AKAP7 A-kinase anchoring protein 7, Sus scrofa [A0A287AEZ9]

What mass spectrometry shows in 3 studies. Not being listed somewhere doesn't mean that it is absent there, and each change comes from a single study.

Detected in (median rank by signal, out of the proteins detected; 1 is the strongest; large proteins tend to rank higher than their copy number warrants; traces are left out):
lung  rank 2600 of 4600 (1 study)
cerebral cortex  rank 2900 of 4600 (1 study)
liver  rank 3600 of 5600 (1 study)